Saccharomyces cerevisiae Bromodomain-containing factor 2 (BDF2) [Q07442]

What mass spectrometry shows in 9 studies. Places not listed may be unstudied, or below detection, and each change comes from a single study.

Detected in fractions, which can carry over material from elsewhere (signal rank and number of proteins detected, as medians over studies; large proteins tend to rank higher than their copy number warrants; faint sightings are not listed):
- cultured cells, chromatin | no. 950 of 4300 (2 studies, 880 to 1000)

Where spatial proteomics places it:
- nucleus | yeast cells

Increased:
- 42 °C for 30 min vs 25 °C, Hsf1-depleted Msn2/4-deleted cells — Saccharomyces cerevisiae anchor-away strain cells — quantified only in Mutant 42C (n=3)
- Hsf1 depletion with Msn2/Msn4 deletion vs control strain, at 42 °C for 30 min — Saccharomyces cerevisiae anchor-away strain cells — quantified only in Mutant 42C (n=3)

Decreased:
- Zeocin vs untreated, in wild-type cells — chromatin fraction of alpha-factor G1-arrested Saccharomyces cerevisiae cells — 2.1x (n=3)
- 37 °C for 60 min vs 25 °C, Hsf1-depleted Msn2/4-deleted cells — Saccharomyces cerevisiae cells — 5.7x (n=3)
- 2 h glycerol at 37°C vs glucose, wild type — Saccharomyces cerevisiae BY4741 cells — 3.5x (n=4)

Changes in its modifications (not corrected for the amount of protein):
- S247 phosphorylation (Q07442): nitrogen starvation vs exponential growth, wild type — Saccharomyces cerevisiae wild-type cells grown in synthetic dextrose complete medium — 3.1x lower (n=6)
- S264 phosphorylation (Q07442): nitrogen starvation vs exponential growth, wild type — Saccharomyces cerevisiae wild-type cells grown in synthetic dextrose complete medium — 1.9x lower (n=6)
- S271 phosphorylation (Q07442): rim15 deletion vs wild type, both treated with rapamycin for 1 h — Saccharomyces cerevisiae cells grown in synthetic dextrose complete medium — 3.5x lower (n=3)
- S271 phosphorylation (Q07442): nitrogen starvation vs exponential growth, wild type — Saccharomyces cerevisiae wild-type cells grown in synthetic dextrose complete medium — 2.4x lower (n=6)
- S273 phosphorylation (Q07442): rim15 deletion vs wild type, both treated with rapamycin for 1 h — Saccharomyces cerevisiae cells grown in synthetic dextrose complete medium — 3.2x lower (n=3)
- S273 phosphorylation (Q07442): 8 days of starvation vs exponential growth, both untreated — Saccharomyces cerevisiae cells grown in SD medium — quantified only in day 8 untreated (n=3)
- S273 phosphorylation (Q07442): nitrogen starvation vs exponential growth, wild type — Saccharomyces cerevisiae wild-type cells grown in synthetic dextrose complete medium — 2.2x lower (n=6)
- S54 phosphorylation (Q07442): rapamycin for 1 h vs untreated, in npr1 deletion cells — Saccharomyces cerevisiae cells grown in synthetic dextrose complete medium — 1.6x lower (n=3)
- S54 phosphorylation (Q07442): nitrogen starvation vs exponential growth, wild type — Saccharomyces cerevisiae wild-type cells grown in synthetic dextrose complete medium — 1.9x lower (n=6)
- S54 phosphorylation (Q07442): starvation vs exponential growth — Saccharomyces cerevisiae BY4741 cells — quantified only in Exponential (n=2)
- S57 phosphorylation (Q07442): rapamycin for 1 h vs untreated, in npr1 deletion cells — Saccharomyces cerevisiae cells grown in synthetic dextrose complete medium — 1.8x lower (n=3)
- S57 phosphorylation (Q07442): nitrogen starvation vs exponential growth, wild type — Saccharomyces cerevisiae wild-type cells grown in synthetic dextrose complete medium — 2.7x lower (n=6)
- S57 phosphorylation (Q07442): starvation vs exponential growth — Saccharomyces cerevisiae BY4741 cells — quantified only in Exponential (n=2)
- S593 phosphorylation (Q07442): nitrogen starvation vs exponential growth, wild type — Saccharomyces cerevisiae wild-type cells grown in synthetic dextrose complete medium — 3.7x lower (n=6)